CHORDC1, Cysteine and histidine-rich domain-containing protein 1 in Sus scrofa [A9YUB1]

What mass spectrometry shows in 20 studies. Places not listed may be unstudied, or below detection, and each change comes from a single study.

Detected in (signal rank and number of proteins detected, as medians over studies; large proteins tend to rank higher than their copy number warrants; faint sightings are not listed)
- IPEC-J2 cells  no. 490 of 2000 (1 study)
- IPEC-J2 cells (Sus scrofa with Salmonella enterica)  no. 550 of 2100 (1 study)
- granulosa cells  no. 950 of 4300 (1 study)
- stomach pylorus  no. 960 of 3000 (1 study)
- anterior pituitary cells  no. 1400 of 6400 (1 study)
- muscle satellite cells  no. 920 of 2700 (1 study)
- stomach fundus  no. 990 of 2400 (1 study)
- lung  no. 1600 of 6100 (1 study)
- endometrium  no. 1500 of 5100 (1 study)
- peripheral blood mononuclear cells  no. 1200 of 2800 (1 study)
- liver  no. 1700 of 5600 (1 study)
- jejunum  no. 1400 of 3500 (1 study)
- pancreatic ductal organoids  no. 2200 of 8300 (1 study)
- caudate nucleus  no. 1700 of 5100 (1 study)
- adenohypophysis  no. 1200 of 2600 (1 study)
- cerebral cortex  no. 1800 of 4600 (1 study)
- skeletal muscle  no. 1500 of 3000 (1 study)
- longissimus dorsi muscle  no. 2000 of 5100 (1 study)
- proximal colon  no. 1700 of 3500 (1 study)
- lung upper lobe  no. 1700 of 2900 (1 study)
- pancreas  no. 2700 of 6500 (2 studies, 2300 to 3100)
- lung lower lobe  no. 1900 of 3200 (1 study)
- left ventricle  no. 2600 of 5000 (1 study)
- lung  no. 2500 of 4600 (1 study)
- right ventricle  no. 2700 of 5000 (1 study)
- right atrium  no. 2800 of 5200 (1 study)
- left atrium  no. 2900 of 5200 (1 study)
- pituitary gland  no. 3200 of 6400 (1 study)